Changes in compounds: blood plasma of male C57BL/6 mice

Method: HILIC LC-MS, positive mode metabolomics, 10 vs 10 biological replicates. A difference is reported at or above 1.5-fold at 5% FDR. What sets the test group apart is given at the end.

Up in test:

| name | factor | replicates agreeing |
| --- | --- | --- |
| Alanyl-glutamine | 5.5x | 10/10 |
| Ureidopropionic acid | 2.6x | 10/10 |
| S-Methylcysteine | 2.2x | 10/10 |
| Glycerophosphocholine | 2.1x | 10/10 |
| Ornithine | 1.9x | 10/10 |
| Methylimidazoleacetic acid | 1.6x | 10/10 |

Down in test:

| compound | factor | replicates agreeing |
| --- | --- | --- |
| Trigonelline | 47x | 10/10 |
| Hippuric acid | 15x | 10/10 |
| Indole-3-carboxylic acid | 7.3x | 10/10 |
| N-Acetylhistamine | 7.1x | 10/10 |
| N6-Carboxymethyllysine | 5.4x | 10/10 |
| N-Acetylserine | 3.5x | 10/10 |
| Pipecolic acid | 3.3x | 10/10 |
| Quinolinic acid | 2.7x | 10/10 |
| N-Acetylaspartic acid | 2.6x | 10/10 |
| Xanthurenic acid | 2.2x | 10/10 |
| 5,6-Dihydro-6-methyluracil | 2.2x | 10/10 |
| Creatine | 2.1x | 9/10 |
| Kynurenic acid | 2x | 10/10 |
| N-Acetyllysine | 1.7x | 10/10 |
| Acetylcarnitine | 1.6x | 10/10 |
| N-Acetylphenylalanine | 1.6x | 10/10 |
| cAMP | 1.5x | 10/10 |
| 4-Guanidinobutanoic acid | 1.5x | 10/10 |

The comparison: high-fat diet for 10 weeks vs chow diet, both in adult mice. Adult male C57BL/6 mice were fed standard chow or a 60% fat diet for 10 weeks. Fasted plasma was collected at three times of day. Polar metabolites from the aqueous phase of an automated MTBE/methanol extraction were measured by HILIC LC-MS in positive mode. Chow is made from plant and animal ingredients, while the high-fat diet is a purified formulation.

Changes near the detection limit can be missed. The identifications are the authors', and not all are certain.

Many of the largest decreases, including trigonelline, hippuric acid and indole-3-carboxylic acid, are metabolites derived from plant food or gut microbes. They likely reflect the different ingredients of the two diets rather than host metabolism alone. Glycerophosphocholine rises and acetylcarnitine falls on the high-fat diet, consistent with shifts in lipid head-group and fatty acid metabolism.